Protein changes from human neural progenitor cells to cortical neurons (rows 1–179 of 718)

Neural progenitor cells derived from human induced pluripotent stem cells were further differentiated into cortical neurons. Whole-cell proteomes from the two stages were compared by label-free mass spectrometry, with two lines from a Rett syndrome study pooled within each stage.

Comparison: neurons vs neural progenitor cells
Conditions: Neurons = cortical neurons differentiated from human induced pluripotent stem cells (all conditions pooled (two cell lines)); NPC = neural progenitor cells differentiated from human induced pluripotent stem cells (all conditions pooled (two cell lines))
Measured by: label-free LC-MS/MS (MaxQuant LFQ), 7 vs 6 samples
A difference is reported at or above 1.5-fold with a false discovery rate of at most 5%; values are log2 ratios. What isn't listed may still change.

Of 2203 proteins compared, 388 were higher and 330 lower in “Neurons” than in “NPC”.

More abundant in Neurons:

| gene | accession | protein name | log2 ratio | consistent replicates |
| --- | --- | --- | --- | --- |
| MAPT | P10636 | Microtubule-associated protein tau | +9.7 | 7/7 |
| NCAM1 | P13591 | Neural cell adhesion molecule 1 | +8.3 | 7/7 |
| BASP1 | P80723 | Brain acid soluble protein 1 | +8.1 | 7/7 |
| STXBP1 | P61764 | Syntaxin-binding protein 1 | +8.1 | 7/7 |
| GAP43 | P17677 | Neuromodulin | +7.7 | 7/7 |
| VGF | O15240 | Neurosecretory protein VGF | +6.7 | 7/7 |
| SCG2 | P13521 | Secretogranin-2 | +6.3 | 7/7 |
| SEPTIN5 | Q99719 | Septin-5 | +5.8 | 7/7 |
| ATP6V0A1 | Q93050 | V-type proton ATPase 116 kDa subunit a 1 | +5.8 | 7/7 |
| DCX | O43602 | Neuronal migration protein doublecortin | +5.7 | 7/7 |
| ATP1B1 | P05026 | Sodium/potassium-transporting ATPase subunit beta-1 | +5.7 | 7/7 |
| MAP2 | P11137 | Microtubule-associated protein 2 | +5.4 | 7/7 |
| ANK2 | Q01484 | Ankyrin-2 | +5.3 | 7/7 |
| INA | Q16352 | Alpha-internexin | +4.8 | 7/7 |
| ASAH1 | Q13510 | Acid ceramidase | +4.7 | 7/7 |
| MAPRE3 | Q9UPY8 | Microtubule-associated protein RP/EB family member 3 | +4.7 | 7/7 |
| PRKAR2B | P31323 | cAMP-dependent protein kinase type II-beta regulatory subunit | +4.7 | 7/7 |
| GNAO1 | P09471 | Guanine nucleotide-binding protein G(o) subunit alpha | +4.7 | 7/7 |
| MYO5A | Q9Y4I1 | Unconventional myosin-Va | +4.6 | 7/7 |
| SV2A | Q7L0J3 | Synaptic vesicle glycoprotein 2A | +4.6 | 7/7 |
| DCLK1 | O15075 | Serine/threonine-protein kinase DCLK1 | +4.5 | 7/7 |
| RUFY3 | Q7L099 | Protein RUFY3 | +4.3 | 7/7 |
| RAB3A | P20336 | Ras-related protein Rab-3A | +4.3 | 7/7 |
| HDGFL3 | Q9Y3E1 | Hepatoma-derived growth factor-related protein 3 | +4.2 | 7/7 |
| NOVA1 | P51513 | RNA-binding protein Nova-1 | +4.1 | 7/7 |
| FABP3 | P05413 | Fatty acid-binding protein, heart | +4.1 | 7/7 |
| IRGQ | Q8WZA9 | Immunity-related GTPase family Q protein | +4.0 | 7/7 |
| GNAQ | P50148 | Guanine nucleotide-binding protein G(q) subunit alpha | +4.0 | 7/7 |
| ALDH1A1 | P00352 | Aldehyde dehydrogenase 1A1 | +3.9 | 7/7 |
| EPM2AIP1 | Q7L775 | EPM2A-interacting protein 1 | +3.9 | 7/7 |
| DPYSL3 | Q14195 | Dihydropyrimidinase-related protein 3 | +3.9 | 7/7 |
| CMAS | Q8NFW8 | N-acylneuraminate cytidylyltransferase | +3.8 | 7/7 |
| ATAT1 | Q5SQI0 | Alpha-tubulin N-acetyltransferase 1 | +3.8 | 7/7 |
| ELAVL2 | Q12926 | ELAV-like protein 2 | +3.8 | 7/7 |
| ALDH5A1 | P51649 | Succinate-semialdehyde dehydrogenase, mitochondrial | +3.8 | 7/7 |
| KDSR | Q06136 | 3-ketodihydrosphingosine reductase | +3.6 | 2/2 |
| SNAP91 | O60641 | Clathrin coat assembly protein AP180 | +3.6 | 7/7 |
| SEPTIN3 | Q9UH03 | Neuronal-specific septin-3 | +3.6 | 7/7 |
| LAMC1 | P11047 | Laminin subunit gamma-1 | +3.6 | 7/7 |
| SLC25A4 | P12235 | ADP/ATP translocase 1 | +3.6 | 7/7 |
| SOD2 | P04179 | Superoxide dismutase [Mn], mitochondrial | +3.4 | 7/7 |
| EEF1A2 | Q05639 | Elongation factor 1-alpha 2 | +3.4 | 7/7 |
| SCG3 | Q8WXD2 | Secretogranin-3 | +3.4 | 7/7 |
| ATP6V0D1 | P61421 | V-type proton ATPase subunit d 1 | +3.4 | 7/7 |
| ELAVL4 | P26378 | ELAV-like protein 4 | +3.3 | 7/7 |
| SNAP25 | P60880 | Synaptosomal-associated protein 25 | +3.3 | 7/7 |
| TRIM2 | Q9C040 | Tripartite motif-containing protein 2 | +3.2 | 7/7 |
| ERC1 | Q8IUD2 | ELKS/Rab6-interacting/CAST family member 1 | +3.2 | 7/7 |
| WDR47 | O94967 | WD repeat-containing protein 47 | +3.2 | 7/7 |
| TMSB10 | P63313 | Thymosin beta-10 | +3.2 | 7/7 |
| GDAP1 | Q8TB36 | Ganglioside-induced differentiation-associated protein 1 | +3.1 | 7/7 |
| CORO1A | P31146 | Coronin-1A | +3.1 | 7/7 |
| UCHL1 | P09936 | Ubiquitin carboxyl-terminal hydrolase isozyme L1 | +3.1 | 7/7 |
| L1CAM | P32004 | Neural cell adhesion molecule L1 | +3.0 | 7/7 |
| TRIO | O75962 | Triple functional domain protein | +3.0 | 7/7 |
| ATP1A3 | P13637 | Sodium/potassium-transporting ATPase subunit alpha-3 | +3.0 | 7/7 |
| MAPRE2 | Q15555 | Microtubule-associated protein RP/EB family member 2 | +3.0 | 7/7 |
| HSDL1 | Q3SXM5 | Inactive hydroxysteroid dehydrogenase-like protein 1 | +3.0 | 7/7 |
| PGM2L1 | Q6PCE3 | Glucose 1,6-bisphosphate synthase | +2.9 | 7/7 |
| TUBB4A | P04350 | Tubulin beta-4A chain | +2.9 | 7/7 |
| ALCAM | Q13740 | CD166 antigen | +2.9 | 7/7 |
| CXADR | P78310 | Coxsackievirus and adenovirus receptor | +2.9 | 6/7 |
| CLTB | P09497 | Clathrin light chain B | +2.9 | 7/7 |
| EPB41L1 | Q9H4G0 | Band 4.1-like protein 1 | +2.8 | 7/7 |
| SCARB2 | Q14108 | Lysosome membrane protein 2 | +2.8 | 7/7 |
| ATP6V1H | Q9UI12 | V-type proton ATPase subunit H | +2.8 | 7/7 |
| TOM1L2 | Q6ZVM7 | TOM1-like protein 2 | +2.8 | 6/6 |
| MARCKSL1 | P49006 | MARCKS-related protein | +2.7 | 7/7 |

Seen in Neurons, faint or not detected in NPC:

| gene | protein id | name | replicates detected |
| --- | --- | --- | --- |
| RTN1 | Q16799 | Reticulon-1 | 7/7 |
| EDIL3 | O43854 | EGF-like repeat and discoidin I-like domain-containing protein 3 | 7/7 |
| STX1B | P61266 | Syntaxin-1B | 7/7 |
| SNCA | P37840 | Alpha-synuclein | 7/7 |
| TPPP | O94811 | Tubulin polymerization-promoting protein | 7/7 |
| RHOB | P62745 | Rho-related GTP-binding protein RhoB | 7/7 |
| TBC1D24 | Q9ULP9 | TBC1 domain family member 24 | 7/7 |
| HTRA1 | Q92743 | Serine protease HTRA1 | 7/7 |
| CHGB | P05060 | Secretogranin-1 | 6/7 |
| ARG2 | P78540 | Arginase-2, mitochondrial | 7/7 |
| CLU | P10909 | Clusterin | 7/7 |
| PAK3 | O75914 | Serine/threonine-protein kinase PAK 3 | 7/7 |
| DNAJC6 | O75061 | Auxilin | 7/7 |
| NRCAM | Q92823 | Neuronal cell adhesion molecule | 7/7 |
| SYP | P08247 | Synaptophysin | 6/7 |
| RTL8C/RTL8B | A6ZKI3 | Retrotransposon Gag-like protein 8C | 7/7 |
| CHCHD2/CHCHD2P9 | Q9Y6H1 | Coiled-coil-helix-coiled-coil-helix domain-containing protein 2 | 6/7 |
| KIF21B | O75037 | Kinesin-like protein KIF21B | 7/7 |
| RAB35 | Q15286 | Ras-related protein Rab-35 | 7/7 |
| HSPA12A | O43301 | Heat shock 70 kDa protein 12A | 7/7 |
| DNM3 | Q9UQ16 | Dynamin-3 | 7/7 |
| AAK1 | Q2M2I8 | AP2-associated protein kinase 1 | 7/7 |
| RAB3B | P20337 | Ras-related protein Rab-3B | 6/7 |
| FBXO2 | Q9UK22 | F-box only protein 2 | 7/7 |
| UCHL5 | Q9Y5K5 | Ubiquitin carboxyl-terminal hydrolase isozyme L5 | 7/7 |
| MADD | Q8WXG6 | MAP kinase-activating death domain protein | 7/7 |
| RANBP6 | O60518 | Ran-binding protein 6 | 6/7 |
| PTN | P21246 | Pleiotrophin | 7/7 |
| ABHD11 | Q8NFV4 | sn-1-specific diacylglycerol lipase ABHD11 | 6/7 |

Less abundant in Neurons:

| gene name | accession | name | log2 ratio | consistent replicates |
| --- | --- | --- | --- | --- |
| PLIN3 | O60664 | Perilipin-3 | -5.2 | 6/6 |
| UTRN | P46939 | Utrophin | -5.0 | 2/2 |
| TLN1 | Q9Y490 | Talin-1 | -4.6 | 7/7 |
| ACTN1 | P12814 | Alpha-actinin-1 | -4.4 | 7/7 |
| FLNA | P21333 | Filamin-A | -3.9 | 7/7 |
| QKI | Q96PU8 | KH domain-containing RNA-binding protein QKI | -3.6 | 6/6 |
| CSRP2 | Q16527 | Cysteine and glycine-rich protein 2 | -3.6 | 7/7 |
| PPP1R12A | O14974 | Protein phosphatase 1 regulatory subunit 12A | -3.5 | 7/7 |
| IQGAP1 | P46940 | Ras GTPase-activating-like protein IQGAP1 | -3.5 | 7/7 |
| SLC2A14/SLC2A3 | Q8TDB8 | Solute carrier family 2, facilitated glucose transporter member 14 | -3.5 | 5/5 |
| MRC2 | Q9UBG0 | C-type mannose receptor 2 | -3.5 | 5/5 |
| BCAT1 | P54687 | Branched-chain-amino-acid aminotransferase, cytosolic | -3.4 | 7/7 |
| MCM3 | P25205 | DNA replication licensing factor MCM3 | -3.4 | 6/6 |
| VIM | P08670 | Vimentin | -3.4 | 7/7 |
| TPM1 | P09493 | Tropomyosin alpha-1 chain | -3.3 | 7/7 |
| FLNB | O75369 | Filamin-B | -3.2 | 7/7 |
| MYL9 | P24844 | Myosin regulatory light polypeptide 9 | -3.1 | 6/6 |
| CNN3 | Q15417 | Calponin-3 | -3.1 | 7/7 |
| KPNA2 | P52292 | Importin subunit alpha-1 | -3.0 | 7/7 |
| PTBP1 | P26599 | Polypyrimidine tract-binding protein 1 | -3.0 | 7/7 |
| TAGLN | Q01995 | Transgelin | -3.0 | 7/7 |
| MCM4 | P33991 | DNA replication licensing factor MCM4 | -2.9 | 6/6 |
| EZR | P15311 | Ezrin | -2.8 | 7/7 |
| FKBP10 | Q96AY3 | Peptidyl-prolyl cis-trans isomerase FKBP10 | -2.7 | 6/6 |
| ANP32E | Q9BTT0 | Acidic leucine-rich nuclear phosphoprotein 32 family member E | -2.7 | 7/7 |
| PLEC | Q15149 | Plectin | -2.7 | 7/7 |
| NES | P48681 | Nestin | -2.7 | 7/7 |
| RRM2B | Q7LG56 | Ribonucleoside-diphosphate reductase subunit M2 B | -2.7 | 3/3 |
| CLIC1 | O00299 | Chloride intracellular channel protein 1 | -2.5 | 7/7 |
| FLNC | Q14315 | Filamin-C | -2.5 | 7/7 |
| SALL1 | Q9NSC2 | Sal-like protein 1 | -2.5 | 2/2 |
| NASP | P49321 | Nuclear autoantigenic sperm protein | -2.5 | 7/7 |
| VCL | P18206 | Vinculin | -2.5 | 7/7 |
| PXN | P49023 | Paxillin | -2.5 | 3/3 |
| KIF2C | Q99661 | Kinesin-like protein KIF2C | -2.5 | 2/2 |
| PCNA | P12004 | Proliferating cell nuclear antigen | -2.4 | 7/7 |
| MCM7 | P33993 | DNA replication licensing factor MCM7 | -2.4 | 6/7 |
| TJP1 | Q07157 | Tight junction protein 1 | -2.4 | 5/5 |
| RP1 | P56715 | Oxygen-regulated protein 1 | -2.4 | 5/5 |
| PARVA | Q9NVD7 | Alpha-parvin | -2.3 | 3/3 |
| ANXA1 | P04083 | Annexin A1 | -2.3 | 7/7 |
| GSN | P06396 | Gelsolin | -2.3 | 7/7 |
| CALD1 | Q05682 | Caldesmon | -2.2 | 7/7 |
| FABP7 | O15540 | Fatty acid-binding protein, brain | -2.2 | 7/7 |
| MAD2L1 | Q13257 | Mitotic spindle assembly checkpoint protein MAD2A | -2.2 | 3/3 |
| NOP16 | Q9Y3C1 | Nucleolar protein 16 | -2.2 | 3/3 |
| NHERF1 | O14745 | Na(+)/H(+) exchange regulatory cofactor NHE-RF1 | -2.1 | 5/5 |
| APEH | P13798 | Acylamino-acid-releasing enzyme | -2.1 | 5/5 |
| BTF3 | P20290 | Transcription factor BTF3 | -2.1 | 7/7 |
| MSN | P26038 | Moesin | -2.1 | 7/7 |
| COTL1 | Q14019 | Coactosin-like protein | -2.1 | 7/7 |
| SH3PXD2B | A1X283 | SH3 and PX domain-containing protein 2B | -2.1 | 5/5 |
| FUBP3 | Q96I24 | Far upstream element-binding protein 3 | -2.1 | 6/6 |
| SYNE1 | Q8NF91 | Nesprin-1 | -2.1 | 6/6 |
| HMGB2 | P26583 | High mobility group protein B2 | -2.0 | 7/7 |
| RRM1 | P23921 | Ribonucleoside-diphosphate reductase large subunit | -2.0 | 7/7 |
| PSME3 | P61289 | Proteasome activator complex subunit 3 | -2.0 | 7/7 |
| RSU1 | Q15404 | Ras suppressor protein 1 | -2.0 | 5/5 |
| MCM5 | P33992 | DNA replication licensing factor MCM5 | -2.0 | 4/5 |
| PNMA2 | Q9UL42 | Paraneoplastic antigen Ma2 | -2.0 | 7/7 |
| ACTN4 | O43707 | Alpha-actinin-4 | -2.0 | 7/7 |
| RCC2 | Q9P258 | Protein RCC2 | -2.0 | 7/7 |
| ANXA5 | P08758 | Annexin A5 | -2.0 | 7/7 |
| DEK | P35659 | Protein DEK | -2.0 | 7/7 |
| ISYNA1 | Q9NPH2 | Inositol-3-phosphate synthase 1 | -1.9 | 7/7 |
| PTK7 | Q13308 | Inactive tyrosine-protein kinase 7 | -1.9 | 5/5 |
| PFAS | O15067 | Phosphoribosylformylglycinamidine synthase | -1.9 | 7/7 |
| DRG1 | Q9Y295 | Developmentally-regulated GTP-binding protein 1 | -1.9 | 6/7 |

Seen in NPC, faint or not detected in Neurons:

| gene name | accession | protein name | replicates detected |
| --- | --- | --- | --- |
| S100A13 | Q99584 | Protein S100-A13 | 6/6 |
| PALM2AKAP2 | Q9Y2D5 | PALM2-AKAP2 fusion protein | 6/6 |
| ACBD7 | Q8N6N7 | Acyl-CoA-binding domain-containing protein 7 | 5/6 |
| DNAH2 | Q9P225 | Dynein axonemal heavy chain 2 | 6/6 |
| RCOR1 | Q9UKL0 | REST corepressor 1 | 5/6 |
| SEPTIN10 | Q9P0V9 | Septin-10 | 6/6 |
| NCAPG | Q9BPX3 | Condensin complex subunit 3 | 5/6 |
| U2SURP | O15042 | U2 snRNP-associated SURP motif-containing protein | 5/6 |
| GRWD1 | Q9BQ67 | Glutamate-rich WD repeat-containing protein 1 | 6/6 |
| RBPMS | Q93062 | RNA-binding protein with multiple splicing | 6/6 |
| MKI67 | P46013 | Proliferation marker protein Ki-67 | 6/6 |
| PDLIM3 | Q53GG5 | PDZ and LIM domain protein 3 | 5/6 |
| PIR | O00625 | Pirin | 5/6 |
| CCNB1 | P14635 | G2/mitotic-specific cyclin-B1 | 5/6 |

Neurons gain axonal and synaptic proteins such as tau, GAP43, NCAM1, STXBP1, SV2A, Rab3A, alpha-synuclein and secretogranins. Proliferation markers fall, with Ki-67 not detected in neurons and MCM replication factors lower. Actin stress-fibre and adhesion proteins typical of flat dividing cells, such as talin, filamins, alpha-actinin-1 and transgelin, also drop. The 7 and 6 replicates come from only two cell lines, so they are repeat cultures rather than independent individuals.